Os09g0465600 (Glucose-6-phosphate isomerase) in Oryza sativa

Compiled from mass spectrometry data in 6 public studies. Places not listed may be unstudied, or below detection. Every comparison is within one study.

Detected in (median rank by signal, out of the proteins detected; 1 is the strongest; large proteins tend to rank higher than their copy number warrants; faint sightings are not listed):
  seed | #440 of 6000 (1 study)
  leaf | #990 of 7700 (4 studies, 530 to 3300)
  seedling | #870 of 4200 (1 study)

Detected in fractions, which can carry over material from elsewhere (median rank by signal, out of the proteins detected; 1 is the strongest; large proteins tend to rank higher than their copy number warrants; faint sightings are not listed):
  mature grain, starch granules | #260 of 1200 (1 study)

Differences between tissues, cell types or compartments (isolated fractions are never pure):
  seed vs leaf — Oryza sativa — 1.5-fold higher (n=3)